# INM1, Inositol monophosphatase 1, Saccharomyces cerevisiae [P38710]

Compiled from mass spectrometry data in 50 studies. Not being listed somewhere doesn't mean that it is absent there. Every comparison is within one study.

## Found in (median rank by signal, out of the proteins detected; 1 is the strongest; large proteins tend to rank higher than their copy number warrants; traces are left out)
- cultured cells | no. 1600 of 3600 (47 studies, middle half 1300 to 2100)

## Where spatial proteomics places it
- cytosol | yeast cells

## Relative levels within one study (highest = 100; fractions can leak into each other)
- fractions of cultured cells: cytosol 100, 24,000 g pellet 4, 12,000 g pellet 3, 6,000 g pellet 3, down to 1,000 g pellet 3

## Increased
- nitrogen limitation (C/N 30) vs carbon limitation — Saccharomyces cerevisiae chemostat cultures at dilution rate 0.2 per hour — 1.5× (n=2)
- nitrogen limitation (C/N 50) vs carbon limitation — Saccharomyces cerevisiae chemostat cultures at dilution rate 0.2 per hour — 1.4× (n=2)
- 42 °C for 60 min vs 25 °C, Hsf1-depleted Msn2/4-deleted cells — Saccharomyces cerevisiae cells — 2.7× (n=3)
- 37 °C for 60 min vs 25 °C, Hsf1-depleted Msn2/4-deleted cells — Saccharomyces cerevisiae cells — 1.8× (n=3)
- Hsf1 depletion with Msn2/Msn4 deletion vs wild type, at 37 °C for 60 min — Saccharomyces cerevisiae cells — 2.3× (n=3)
- 2 h recovery vs YPE growth, wild type — Saccharomyces cerevisiae cells — 2.1× (n=3)
- desiccated and rehydrated soluble fraction vs total lysate — clarified lysate of Saccharomyces cerevisiae BY4742 cells from log-phase culture — 2.3× (n=3)

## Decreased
- tunicamycin (4 h) vs untreated — wild-type Saccharomyces cerevisiae cells grown in SCD medium — 1.6× (n=4)
- tunicamycin (4 h) vs untreated, in rpn4 deletion cells — wild-type Saccharomyces cerevisiae cells grown in SCD medium — 1.5× (n=4)
- Zeocin vs untreated, in arp8 deletion cells — whole-cell extract of alpha-factor G1-arrested Saccharomyces cerevisiae cells — 1.3× (n=3)
- 10 h vs 0 h in sporulation medium — diploid SK1 budding yeast cells — 1.6× (n=3)
- pho81 deletion vs wild type, both under phosphate starvation — Saccharomyces cerevisiae W303-derived yeast cells — 1.7× (n=3)
- atg13 pho81 double deletion vs wild type, both under phosphate starvation — Saccharomyces cerevisiae W303-derived yeast cells — 1.7× (n=3)
- ethanol vs glucose as carbon source, wild type — Saccharomyces cerevisiae cells — 2.6× (n=4)
- oleate vs glucose as carbon source — whole cells of Saccharomyces cerevisiae strain BY4741 — 2.3× (n=4)